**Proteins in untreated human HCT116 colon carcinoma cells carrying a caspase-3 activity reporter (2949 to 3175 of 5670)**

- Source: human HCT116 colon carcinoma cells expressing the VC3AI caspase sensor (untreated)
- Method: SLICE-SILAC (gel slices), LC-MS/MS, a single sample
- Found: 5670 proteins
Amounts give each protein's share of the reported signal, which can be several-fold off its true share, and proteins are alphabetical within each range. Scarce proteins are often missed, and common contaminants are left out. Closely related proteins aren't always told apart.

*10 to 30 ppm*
- AAR2
- ABR
- ACAP2
- ACOT11
- ACTR10
- AFG2B
- AKAP13
- AKT2
- ALG13
- ALKBH5
- ANAPC4
- ARHGAP4
- ARMC10
- ASCC1
- ASCC2
- ASF1B
- ASPSCR1
- ATG3
- ATG5
- ATG7
- ATP13A1
- BCL2L13
- BDH2
- BUB1B
- CAPN7
- CAVIN3
- CC2D1B
- CCDC22
- CCDC51
- CDC42BPG
- CDKN1A
- CDKN2AIP
- CHM
- CHMP2B
- CHP1
- CKS1B
- CLIP2
- CNOT10
- CNOT3
- CNPY3
- COA6
- COA7
- COG5
- CRYZL1
- CSNK1E
- CTU1
- CYP2S1
- DCP1A
- DCPS
- DDX28
- DDX31
- DHRS4
- DHX57
- DIS3L2
- DNAH3
- DNAH7
- DPF2
- DPP7
- DRG2
- DSCC1
- EGLN1
- EHMT2
- EIF2D
- ELMOD2
- EPN1
- ERG28
- ERGIC3
- ERLIN2
- EXOC8
- FAM111A
- FAM114A1
- FDX1
- FHIP2A
- FKBP10
- FKBP15
- FKBP9
- FMR1
- FNDC3A
- FRAS1
- FUCA1
- FXN
- GAN
- GBA1
- GCC2
- GLMN
- GNG10
- GNPNAT1
- GOSR1
- GPATCH4
- GPX4
- GTF2E1
- GTF3C2
- H3BN98 (40S ribosomal protein S15a)
- HELZ
- HERC4
- HLTF
- HMOX1
- INTS11
- INTS7
- IWS1
- KIAA2013
- KLHDC4
- KYAT3
- LAMC1
- LGALSL
- LLGL1
- LNPEP
- M0QYT0 (RRM domain-containing protein)
- MALSU1
- MAPK14
- MAPK3
- MAPKAPK3
- MBOAT7
- MED14
- MED20
- MED24
- MED27
- MIEN1
- MINPP1
- MLKL
- MMGT1
- MPI
- MPRIP
- MRPL2
- MRPL3
- MRPL32
- MRPL48
- MRPS11
- MRPS15
- MTCH1
- MTERF1
- MYO9B
- NDUFA3
- NDUFA7
- NDUFAF3
- NDUFB5
- NDUFB8
- NEK7
- NELFE
- NHERF2
- NRAS
- NT5C3A
- NUP43
- NUP88
- ORC4
- OS9
- PACSIN3
- PARP12
- PC
- PDS5B
- PDZD8
- PEX11B
- PEX5
- PI4KA
- PIH1D1
- PIN4
- POLR2D
- POLR2G
- POLR2K
- POLR3B
- POLR3E
- PPIG
- PPIL2
- PPP2R1B
- PPT1
- PRIM1
- PRPSAP2
- PSMG2
- PURB
- QTRT1
- RAB13
- RAB9A
- RANBP9
- RBM19
- RBM33
- RBMS2
- RBP7
- RDH14
- RER1
- RFK
- RIF1
- RNASEH2A
- RNF214
- RPUSD2
- SAMD9
- SAR1B
- SCLY
- SEC24D
- SFXN4
- SKIC3
- SLC35E1
- SLU7
- SMAP
- SMARCAD1
- SMYD5
- SNAP29
- SPG21
- SPOUT1
- STRIP1
- STX10
- STXBP1
- SUOX
- TAP1
- TAP2
- TEX264
- TIMMDC1
- TJP3
- TLN2
- TMEM256
- TRIR
- TTC19
- UBE2D1/UBE2D4
- UBE2R2
- UFC1
- UNC119B
- VAMP7
- VPS33A
- VPS37B
- VPS45
- WASHC4
- WDR6
- WDR70
- WNK1
- XPO6
- ZFAND1
- ZMYM4
- ZNF512